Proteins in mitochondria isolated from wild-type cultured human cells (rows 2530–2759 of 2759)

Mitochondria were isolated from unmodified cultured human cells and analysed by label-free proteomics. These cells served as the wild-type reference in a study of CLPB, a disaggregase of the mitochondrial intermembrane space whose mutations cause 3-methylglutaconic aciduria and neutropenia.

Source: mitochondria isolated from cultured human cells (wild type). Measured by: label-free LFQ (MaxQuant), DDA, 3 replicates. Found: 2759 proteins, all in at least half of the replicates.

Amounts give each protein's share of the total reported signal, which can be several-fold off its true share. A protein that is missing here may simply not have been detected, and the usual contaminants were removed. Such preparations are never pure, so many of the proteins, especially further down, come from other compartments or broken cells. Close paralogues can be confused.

| rank | gene | name | abundance (ppm) | usual location |
| --- | --- | --- | --- | --- |
| 2530 | ARL15 | ADP-ribosylation factor-like protein 15 | 12 |  |
| 2531 | TTC13 | Tetratricopeptide repeat protein 13 | 12 |  |
| 2532 | GPAT4 | Glycerol-3-phosphate acyltransferase 4 | 12 | endoplasmic reticulum |
| 2533 | UTP6 | U3 small nucleolar RNA-associated protein 6 homolog | 12 | nucleus and nucleolus |
| 2534 | DPY19L3 | Protein C-mannosyl-transferase DPY19L3 | 12 | endoplasmic reticulum |
| 2535 | CAPNS1/CAPNS2 | Calpain small subunit 1 | 12 | cytoplasm and cell membrane |
| 2536 | STX16 | Syntaxin-16 | 12 | Golgi and cytoplasm |
| 2537 | ALG9 | Alpha-1,2-mannosyltransferase ALG9 | 12 | endoplasmic reticulum |
| 2538 | NHP2 | H/ACA ribonucleoprotein complex subunit 2 | 12 | nucleus and nucleolus |
| 2539 | DMAP1 | DNA methyltransferase 1-associated protein 1 | 12 | nucleus and cytoplasm |
| 2540 | PSMD7 | 26S proteasome non-ATPase regulatory subunit 7 | 12 |  |
| 2541 | LRRC8D | Volume-regulated anion channel subunit LRRC8D | 12 | cell membrane and endoplasmic reticulum |
| 2542 | ACOT7 | Cytosolic acyl coenzyme A thioester hydrolase | 12 | cytoplasm and cytosol |
| 2543 | MON2 | Protein MON2 homolog | 12 | early endosome membrane |
| 2544 | ACAD11 | Acyl-CoA dehydrogenase family member 11 | 12 | peroxisome and mitochondrion |
| 2545 | PRRC1 | Protein PRRC1 | 12 | Golgi and cytoplasm |
| 2546 | ACP1 | Low molecular weight phosphotyrosine protein phosphatase | 12 | cytoplasm |
| 2547 | ACP6 | Lysophosphatidic acid phosphatase type 6 | 12 | mitochondrion |
| 2548 | ZC3H11A | Zinc finger CCCH domain-containing protein 11A | 12 | nucleus |
| 2549 | LSM3 | U6 snRNA-associated Sm-like protein LSm3 | 12 | nucleus |
| 2550 | SEL1L | Protein sel-1 homolog 1 | 12 | endoplasmic reticulum |
| 2551 | BZW2 | eIF5-mimic protein 1 | 12 | cytoplasm |
| 2552 | BLVRB | Flavin reductase (NADPH) | 11 | cytoplasm |
| 2553 | ITPRID2 | Protein ITPRID2 | 11 | cytoplasm |
| 2554 | NOP14 | Nucleolar protein 14 | 11 | nucleus and nucleolus |
| 2555 | ZC3H18 | Zinc finger CCCH domain-containing protein 18 | 11 | nucleus |
| 2556 | VPS50 | Syndetin | 11 | recycling endosome and membrane |
| 2557 | SNAP47 | Synaptosomal-associated protein 47 | 11 | endomembrane system and cytoplasm |
| 2558 | GET3 | ATPase GET3 | 11 | cytoplasm and endoplasmic reticulum |
| 2559 | CAMK1 | Calcium/calmodulin-dependent protein kinase type 1 | 11 | cytoplasm and nucleus |
| 2560 | CPSF3 | Cleavage and polyadenylation specificity factor subunit 3 | 11 | nucleus |
| 2561 | TUBGCP2 | Gamma-tubulin complex component 2 | 11 | cytoplasm and cytoskeleton |
| 2562 | NIBAN2 | Protein Niban 2 | 11 | cytoplasm and cytosol |
| 2563 | VPS51 | Vacuolar protein sorting-associated protein 51 homolog | 11 | Golgi and recycling endosome |
| 2564 | GTF3C4 | General transcription factor 3C polypeptide 4 | 11 | nucleus |
| 2565 | COIL | Coilin | 11 | nucleus and cajal body |
| 2566 | NIP7 | 60S ribosome subunit biogenesis protein NIP7 homolog | 11 | nucleus and nucleolus |
| 2567 | PTPA | Serine/threonine-protein phosphatase 2A activator | 11 | cytoplasm and nucleus |
| 2568 | NDUFAF6 | NADH dehydrogenase (ubiquinone) complex I, assembly factor 6 | 11 | mitochondrion and cytoplasm |
| 2569 | RNH1 | Ribonuclease inhibitor | 11 | cytoplasm and nucleus |
| 2570 | ADD2 | Beta-adducin | 11 | cytoplasm and cytoskeleton |
| 2571 | CMAS | N-acylneuraminate cytidylyltransferase | 11 | nucleus |
| 2572 | ERCC2 | General transcription and DNA repair factor IIH helicase subunit XPD | 11 | nucleus and cytoplasm |
| 2573 | BPNT1 | 3'(2'),5'-bisphosphate nucleotidase 1 | 11 |  |
| 2574 | CYBA | Cytochrome b-245 light chain | 11 | cell membrane |
| 2575 | CHCHD5 | Coiled-coil-helix-coiled-coil-helix domain-containing protein 5 | 11 | mitochondrion |
| 2576 | RAB11FIP5 | Rab11 family-interacting protein 5 | 11 | cytoplasm and recycling endosome membrane |
| 2577 | ALG3 | Dol-P-Man:Man(5)GlcNAc(2)-PP-Dol alpha-1,3-mannosyltransferase | 11 | endoplasmic reticulum |
| 2578 | CCAR1 | Cell division cycle and apoptosis regulator protein 1 | 10 | cytoplasm and perinuclear region |
| 2579 | CUL2 | Cullin-2 | 10 | nucleus |
| 2580 | NOS1AP | Carboxyl-terminal PDZ ligand of neuronal nitric oxide synthase protein | 10 | cell projection and filopodium |
| 2581 | BOP1 | Ribosome biogenesis protein BOP1 | 10 | nucleus and nucleolus |
| 2582 | CHSY1 | Chondroitin sulfate synthase 1 | 10 | Golgi and secreted |
| 2583 | RFLNB | Refilin-B | 10 | cytoplasm and cytoskeleton |
| 2584 | GUSB | Beta-glucuronidase | 10 | lysosome |
| 2585 | DCTN3 | Dynactin subunit 3 | 10 | cytoplasm and cytoskeleton |
| 2586 | SQOR | Sulfide:quinone oxidoreductase, mitochondrial | 10 | mitochondrion |
| 2587 | NBN | Nibrin | 10 | nucleus and chromosome |
| 2588 | DRAP1 | Dr1-associated corepressor | 10 | nucleus |
| 2589 | DNAJB1 | DnaJ homolog subfamily B member 1 | 10 | cytoplasm and nucleus |
| 2590 | DESI2 | Deubiquitinase DESI2 | 10 | cytoplasm |
| 2591 | RBM12B | RNA-binding protein 12B | 10 |  |
| 2592 | NIF3L1 | NIF3-like protein 1 | 10 | cytoplasm and nucleus |
| 2593 | DLG3 | Disks large homolog 3 | 10 |  |
| 2594 | CNOT7 | CCR4-NOT transcription complex subunit 7 | 10 | nucleus and cytoplasm |
| 2595 | PTPRK | Receptor-type tyrosine-protein phosphatase kappa | 10 | cell junction and adherens junction |
| 2596 | HPF1 | Histone PARylation factor 1 | 10 | chromosome and nucleus |
| 2597 | SQSTM1 | Sequestosome-1 | 10 | cytoplasmic vesicle and autophagosome |
| 2598 | TMEM201 | Transmembrane protein 201 | 9.9 | nucleus and cytoplasm |
| 2599 | DIMT1 | Dimethyladenosine transferase | 9.9 | nucleus and nucleoplasm |
| 2600 | RBBP5 | Retinoblastoma-binding protein 5 | 9.9 | nucleus |
| 2601 | TAP2 | Antigen peptide transporter 2 | 9.8 | endoplasmic reticulum |
| 2602 | PTDSS2 | Phosphatidylserine synthase 2 | 9.8 | endoplasmic reticulum |
| 2603 | FMNL2/FMNL3 | Formin-like protein 2 | 9.8 | cytoplasm |
| 2604 | NUP42 | Nucleoporin NUP42 | 9.7 | nucleus and nuclear pore complex |
| 2605 | IPO9 | Importin-9 | 9.7 | cytoplasm and nucleus |
| 2606 | CIZ1 | Cip1-interacting zinc finger protein | 9.7 | nucleus |
| 2607 | POLR2C | DNA-directed RNA polymerase II subunit RPB3 | 9.7 | nucleus |
| 2608 | ARHGEF7 | Rho guanine nucleotide exchange factor 7 | 9.6 | cell junction and focal adhesion |
| 2609 | EIF2A | Eukaryotic translation initiation factor 2A | 9.6 |  |
| 2610 | GAR1 | H/ACA ribonucleoprotein complex subunit 1 | 9.5 | nucleus and nucleolus |
| 2611 | IQSEC1/IQSEC2 | IQ motif and SEC7 domain-containing protein 1 | 9.5 | cytoplasm and nucleus |
| 2612 | NUDT5 | ADP-sugar pyrophosphatase | 9.5 | nucleus |
| 2613 | BMS1 | Ribosome biogenesis protein BMS1 homolog | 9.4 | nucleus and nucleolus |
| 2614 | UBA2 | SUMO-activating enzyme subunit 2 | 9.4 | cytoplasm and nucleus |
| 2615 | ARMCX2 | Armadillo repeat-containing X-linked protein 2 | 9.4 | mitochondrion |
| 2616 | CCZ1/CCZ1B | Vacuolar fusion protein CCZ1 homolog | 9.4 | lysosome |
| 2617 | GCLM | Glutamate--cysteine ligase regulatory subunit | 9.4 |  |
| 2618 | NBAS | NBAS subunit of NRZ tethering complex | 9.3 | cytoplasm and endoplasmic reticulum |
| 2619 | HAT1 | Histone acetyltransferase type B catalytic subunit | 9.3 | nucleus and mitochondrion |
| 2620 | BLM | RecQ-like DNA helicase BLM | 9.3 | nucleus |
| 2621 | POLR3A | DNA-directed RNA polymerase III subunit RPC1 | 9.2 | nucleus and cytoplasm |
| 2622 | MAP1S | Microtubule-associated protein 1S | 9.2 | nucleus and cytoplasm |
| 2623 | COPS5 | COP9 signalosome complex subunit 5 | 9.2 | cytoplasm and cytosol |
| 2624 | UBQLN2 | Ubiquilin-2 | 9.1 | cytoplasm and nucleus |
| 2625 | NUP37 | Nucleoporin Nup37 | 9.1 | chromosome and centromere |
| 2626 | STAT1 | Signal transducer and activator of transcription 1-alpha/beta | 9.1 | cytoplasm and nucleus |
| 2627 | NOCT | Nocturnin | 9 | cytoplasm and nucleus |
| 2628 | PTDSS1 | Phosphatidylserine synthase 1 | 8.8 | endoplasmic reticulum |
| 2629 | EPDR1 | Mammalian ependymin-related protein 1 | 8.8 | lysosome and secreted |
| 2630 | ARL3 | ADP-ribosylation factor-like protein 3 | 8.8 | Golgi and cytoplasm |
| 2631 | USP5 | Ubiquitin carboxyl-terminal hydrolase 5 | 8.8 | cytoplasm and stress granule |
| 2632 | SHOC2 | Leucine-rich repeat protein SHOC-2 | 8.7 | cytoplasm and nucleus |
| 2633 | POLR2G | DNA-directed RNA polymerase II subunit RPB7 | 8.7 | nucleus |
| 2634 | RNF167 | E3 ubiquitin-protein ligase RNF167 | 8.7 | lysosome and endosome membrane |
| 2635 | LRRFIP1 | Leucine-rich repeat flightless-interacting protein 1 | 8.6 | nucleus and cytoplasm |
| 2636 | CACHD1 | VWFA and cache domain-containing protein 1 | 8.6 | membrane |
| 2637 | UBE2J1 | Ubiquitin-conjugating enzyme E2 J1 | 8.6 | endoplasmic reticulum |
| 2638 | TMEM209 | Transmembrane protein 209 | 8.6 | membrane and nucleus |
| 2639 | KIAA1191 | Putative monooxygenase p33MONOX | 8.5 | cytoplasm |
| 2640 | UNG | Uracil-DNA glycosylase | 8.4 | mitochondrion and nucleus |
| 2641 | RBM10 | RNA-binding protein 10 | 8.3 | nucleus |
| 2642 | PHF10 | PHD finger protein 10 | 8.3 | nucleus |
| 2643 | G3BP2 | Ras GTPase-activating protein-binding protein 2 | 8.3 | cytoplasm and stress granule |
| 2644 | FAM98A | Protein FAM98A | 8.3 |  |
| 2645 | PCLAF | PCNA-associated factor | 8.2 | nucleus and cytoplasm |
| 2646 | GNG4 | Guanine nucleotide-binding protein G(I)/G(S)/G(O) subunit gamma-4 | 8.2 | cell membrane |
| 2647 | PIBF1 | Progesterone-induced-blocking factor 1 | 8.2 | cytoplasm and cytoskeleton |
| 2648 | SEC16A | Protein transport protein Sec16A | 8.2 | endoplasmic reticulum and Golgi |
| 2649 | YIPF3 | Protein YIPF3 | 8.1 | cell membrane and cytoplasm |
| 2650 | LRRC4B | Leucine-rich repeat-containing protein 4B | 8 | membrane and presynaptic cell membrane |
| 2651 | ZNF629 | Zinc finger protein 629 | 8 | nucleus |
| 2652 | FYN | Tyrosine-protein kinase Fyn | 8 | cytoplasm and nucleus |
| 2653 | FKBP9 | Peptidyl-prolyl cis-trans isomerase FKBP9 | 8 | endoplasmic reticulum |
| 2654 | PLCB1 | 1-phosphatidylinositol 4,5-bisphosphate phosphodiesterase beta-1 | 8 | nucleus and cytoplasm |
| 2655 | CAMK2G | Calcium/calmodulin-dependent protein kinase type II subunit gamma | 8 | sarcoplasmic reticulum membrane |
| 2656 | ATP13A2 | Polyamine-transporting ATPase 13A2 | 8 | lysosome and late endosome membrane |
| 2657 | ANKFY1 | Rabankyrin-5 | 7.9 | cytoplasm and endosome membrane |
| 2658 | LRRC8E | Volume-regulated anion channel subunit LRRC8E | 7.9 | cell membrane and endoplasmic reticulum |
| 2659 | PIK3R1 | Phosphatidylinositol 3-kinase regulatory subunit alpha | 7.8 |  |
| 2660 | NOC4L | Nucleolar complex protein 4 homolog | 7.8 | nucleus and nucleolus |
| 2661 | EXOSC4 | Exosome complex component RRP41 | 7.7 | cytoplasm and nucleus |
| 2662 | EGLN1 | Egl nine homolog 1 | 7.6 | cytoplasm and nucleus |
| 2663 | RAB3GAP1 | Rab3 GTPase-activating protein catalytic subunit | 7.6 | cytoplasm and endoplasmic reticulum |
| 2664 | VRK3 | Serine/threonine-protein kinase VRK3 | 7.6 | nucleus and cytoplasm |
| 2665 | ARHGAP1 | Rho GTPase-activating protein 1 | 7.5 | cytoplasm |
| 2666 | KIF20A | Kinesin-like protein KIF20A | 7.5 | Golgi and cytoplasm |
| 2667 | GLCE | D-glucuronyl C5-epimerase | 7.4 | Golgi |
| 2668 | CNOT9 | CCR4-NOT transcription complex subunit 9 | 7.4 | nucleus and cytoplasm |
| 2669 | UPF3B | Regulator of nonsense transcripts 3B | 7.4 | nucleus and cytoplasm |
| 2670 | NIBAN1 | Protein Niban 1 | 7.3 | cytoplasm and membrane |
| 2671 | ZNF281 | Zinc finger protein 281 | 7.3 | nucleus |
| 2672 | LRRC41 | Leucine-rich repeat-containing protein 41 | 7.3 |  |
| 2673 | TCF20 | Transcription factor 20 | 7.3 | nucleus |
| 2674 | EIF2B1 | Translation initiation factor eIF2B subunit alpha | 7.2 | cytoplasm and cytosol |
| 2675 | SLC23A2 | Solute carrier family 23 member 2 | 7.2 | cell membrane |
| 2676 | CNTN1 | Contactin-1 | 7.2 | cell membrane |
| 2677 | PSMD10 | 26S proteasome non-ATPase regulatory subunit 10 | 7.1 | cytoplasm and nucleus |
| 2678 | PIK3C2A | Phosphatidylinositol 4-phosphate 3-kinase C2 domain-containing subunit alpha | 7 | cell membrane and cytoplasmic vesicle |
| 2679 | MYC | Myc proto-oncogene protein | 6.9 | nucleus and nucleoplasm |
| 2680 | EXOC3 | Exocyst complex component 3 | 6.9 | cytoplasm and perinuclear region |
| 2681 | SIPA1L3 | Signal-induced proliferation-associated 1-like protein 3 | 6.8 | apical cell membrane |
| 2682 | LAMA5 | Laminin subunit alpha-5 | 6.8 | secreted and extracellular space |
| 2683 | CRAT | Carnitine O-acetyltransferase | 6.8 | endoplasmic reticulum and peroxisome |
| 2684 | TMEM115 | Transmembrane protein 115 | 6.8 | Golgi |
| 2685 | TTK | Dual specificity protein kinase TTK | 6.8 |  |
| 2686 | TRMT11 | tRNA (guanine(10)-N(2))-methyltransferase TRMT11 | 6.7 | cytoplasm |
| 2687 | GGT7 | Glutathione hydrolase 7 | 6.7 | membrane |
| 2688 | KHDRBS3 | KH domain-containing, RNA-binding, signal transduction-associated protein 3 | 6.7 | nucleus |
| 2689 | PRP4K | Serine/threonine-protein kinase PRP4 homolog | 6.6 | nucleus and chromosome |
| 2690 | LONP2 | Lon protease homolog 2, peroxisomal | 6.6 | peroxisome |
| 2691 | PLS1 | Plastin-1 | 6.6 | cytoplasm and cell projection |
| 2692 | NPTX1 | Neuronal pentraxin-1 | 6.6 | secreted and cytoplasmic vesicle |
| 2693 | ATPSCKMT | ATP synthase subunit C lysine N-methyltransferase | 6.5 | mitochondrion |
| 2694 | NUCKS1 | Nuclear ubiquitous casein and cyclin-dependent kinase substrate 1 | 6.5 | nucleus and chromosome |
| 2695 | INTS4 | Integrator complex subunit 4 | 6.5 | nucleus and cytoplasm |
| 2696 | TMEM164 | Transmembrane protein 164 | 6.4 | membrane |
| 2697 | UBXN1 | UBX domain-containing protein 1 | 6.4 | cytoplasm |
| 2698 | ROCK2 | Rho-associated protein kinase 2 | 6.3 | cytoplasm and cell membrane |
| 2699 | RNASEH2A | Ribonuclease H2 subunit A | 6.2 | nucleus |
| 2700 | CEBPZ | CCAAT/enhancer-binding protein zeta | 6.2 | nucleus |
| 2701 | FKBP15 | FK506-binding protein 15 | 6.2 | cytoplasm and cell projection |
| 2702 | SDK2 | Protein sidekick-2 | 6.2 | cell membrane and synapse |
| 2703 | PARS2 | Probable proline--tRNA ligase, mitochondrial | 6.2 | mitochondrion |
| 2704 | SMAD5/SMAD1 | Mothers against decapentaplegic homolog 5 | 6.1 | cytoplasm and nucleus |
| 2705 | GORASP2 | Golgi reassembly-stacking protein 2 | 6.1 | Golgi and endoplasmic reticulum |
| 2706 | ACOT8 | Acyl-coenzyme A thioesterase 8 | 6 | peroxisome |
| 2707 | YY2 | Transcription factor YY2 | 6 | nucleus |
| 2708 | SAMD1 | Sterile alpha motif domain-containing protein 1 | 5.9 | nucleus and chromosome |
| 2709 | COPG2 | Coatomer subunit gamma-2 | 5.9 | cytoplasm and cytosol |
| 2710 | ERAP1 | Endoplasmic reticulum aminopeptidase 1 | 5.8 | endoplasmic reticulum |
| 2711 | VAMP4 | Vesicle-associated membrane protein 4 | 5.8 | Golgi |
| 2712 | RCL1 | RNA 3'-terminal phosphate cyclase-like protein | 5.8 | nucleus and nucleolus |
| 2713 | FAF1 | FAS-associated factor 1 | 5.8 | nucleus |
| 2714 | NSD3 | Histone-lysine N-methyltransferase NSD3 | 5.7 | nucleus and chromosome |
| 2715 | PGS1 | CDP-diacylglycerol--glycerol-3-phosphate 3-phosphatidyltransferase, mitochondrial | 5.7 | mitochondrion |
| 2716 | ELOA | Elongin-A | 5.7 | nucleus |
| 2717 | FLII | Protein flightless-1 homolog | 5.6 | nucleus and cytoplasm |
| 2718 | SLC12A9 | Solute carrier family 12 member 9 | 5.6 | cell membrane and lysosome |
| 2719 | DHX16 | Pre-mRNA-splicing factor ATP-dependent RNA helicase DHX16 | 5.6 | nucleus and nucleoplasm |
| 2720 | EPHX4 | Epoxide hydrolase 4 | 5.5 | membrane |
| 2721 | DDX56 | Probable ATP-dependent RNA helicase DDX56 | 5.5 | nucleus and nucleolus |
| 2722 | FASTKD3 | FAST kinase domain-containing protein 3, mitochondrial | 5.4 | mitochondrion |
| 2723 | UBR4 | E3 ubiquitin-protein ligase UBR4 | 5.4 | cytoplasm and cytoskeleton |
| 2724 | EFHD2 | EF-hand domain-containing protein D2 | 5.3 | membrane raft |
| 2725 | SIL1 | Nucleotide exchange factor SIL1 | 5.2 | endoplasmic reticulum |
| 2726 | UTP14A | U3 small nucleolar RNA-associated protein 14 homolog A | 5.2 | nucleus and nucleolus |
| 2727 | TXNRD1 | Thioredoxin reductase 1, cytoplasmic | 5.2 | cytoplasm and nucleus |
| 2728 | TRMT6 | tRNA (adenine(58)-N(1))-methyltransferase non-catalytic subunit TRM6 | 5.1 | nucleus |
| 2729 | ARL6 | ADP-ribosylation factor-like protein 6 | 5.1 | cell projection and cilium membrane |
| 2730 | SCFD2 | Sec1 family domain-containing protein 2 | 4.9 |  |
| 2731 | SRCAP | Helicase SRCAP | 4.8 | nucleus |
| 2732 | ATRN | Attractin | 4.7 | cell membrane and secreted |
| 2733 | STX5 | Syntaxin-5 | 4.6 | endoplasmic reticulum and Golgi |
| 2734 | CIBAR1 | CBY1-interacting BAR domain-containing protein 1 | 4.6 | cytoplasm and cytoskeleton |
| 2735 | PDP1 | [Pyruvate dehydrogenase [acetyl-transferring]]-phosphatase 1, mitochondrial | 4.6 | mitochondrion |
| 2736 | PKN1 | Serine/threonine-protein kinase N1 | 4.6 | cytoplasm and nucleus |
| 2737 | INTS3 | Integrator complex subunit 3 | 4.6 | nucleus and cytoplasm |
| 2738 | MTG1 | Mitochondrial ribosome-associated GTPase 1 | 4.6 | mitochondrion |
| 2739 | TOR1B | Torsin-1B | 4.6 | endoplasmic reticulum and nucleus |
| 2740 | USP10 | Ubiquitin carboxyl-terminal hydrolase 10 | 4.4 | cytoplasm and nucleus |
| 2741 | GSTP1 | Glutathione S-transferase P | 4.1 | cytoplasm and mitochondrion |
| 2742 | INTS7 | Integrator complex subunit 7 | 4.1 | nucleus and chromosome |
| 2743 | PPWD1 | Peptidylprolyl isomerase domain and WD repeat-containing protein 1 | 4 | nucleus |
| 2744 | TRMT5 | tRNA (guanine(37)-N(1))-methyltransferase | 4 | mitochondrion and nucleus |
| 2745 | BRD1 | Bromodomain-containing protein 1 | 4 | nucleus and chromosome |
| 2746 | VAC14 | Protein VAC14 homolog | 3.8 | endosome membrane and microsome membrane |
| 2747 | LSM2 | U6 snRNA-associated Sm-like protein LSm2 | 3.8 | nucleus |
| 2748 | GHDC | GH3 domain-containing protein | 3.8 | endoplasmic reticulum and nucleus |
| 2749 | SAMD4B | Protein Smaug homolog 2 | 3.8 | cytoplasm and nucleus |
| 2750 | SMPDL3B | Acid sphingomyelinase-like phosphodiesterase 3b | 3.8 | secreted and cell membrane |
| 2751 | CWC22 | Pre-mRNA-splicing factor CWC22 homolog | 3.7 | nucleus |
| 2752 | GIT1 | ARF GTPase-activating protein GIT1 | 3.4 | cytoplasm and synapse |
| 2753 | SORT1 | Sortilin | 3.2 | Golgi and endosome membrane |
| 2754 | SAPCD2 | Suppressor APC domain-containing protein 2 | 2.9 | cytoplasm and nucleus |
| 2755 | ARHGEF1 | Rho guanine nucleotide exchange factor 1 | 2.7 | cytoplasm and membrane |
| 2756 | INTS5 | Integrator complex subunit 5 | 2.4 | nucleus and cytoplasm |
| 2757 | CTTNBP2NL | CTTNBP2 N-terminal-like protein | 2.2 | cell projection and lamellipodium |
| 2758 | SCAF1 | Splicing factor, arginine/serine-rich 19 | 2 | nucleus |
| 2759 | VIRMA | Protein virilizer homolog | 1.7 | nucleus and nucleoplasm |